Title: Seryl-alanine

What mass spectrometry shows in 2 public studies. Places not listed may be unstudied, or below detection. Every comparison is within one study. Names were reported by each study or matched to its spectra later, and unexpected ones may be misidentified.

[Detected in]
• feces (Homo sapiens)	1 study
• Fh1fl/fl cells (Mus musculus)	1 study
• Fh1-/- cells (Mus musculus)	1 study

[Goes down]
• Fh1 knockout vs Fh1fl/fl, both with non-targeting siRNA [mouse Fh1-/- kidney-derived cell clones CL1 and CL19 vs mouse Fh1fl/fl kidney-derived cells]: 1.8-fold (n=5)